# DSPTP1B, Dual specificity protein phosphatase 1B, Arabidopsis thaliana

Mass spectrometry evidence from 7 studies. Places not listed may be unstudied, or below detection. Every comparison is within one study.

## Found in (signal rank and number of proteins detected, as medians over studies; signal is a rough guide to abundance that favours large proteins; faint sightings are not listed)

* seedling [rank 2600 of 6100 (3 studies, 2400 to 3900)]
* whole plant [rank 4000 of 8300 (2 studies, 2100 to 5800)]

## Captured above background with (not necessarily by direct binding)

* BIN2-YFP-TurboID vs YFP-YFP-TurboID proximity labeling, in transgenic Arabidopsis thaliana seedlings expressing TurboID fusions, grown 16 days on 14N or 15N medium: 3.3-fold (n=2)
* GBPL3-TurboID-3HA pull-down vs wild-type control pull-down, in streptavidin pull-downs from biotin-treated 7-day-old Arabidopsis thaliana seedlings: quantified only in GBPL3 bait (n=2)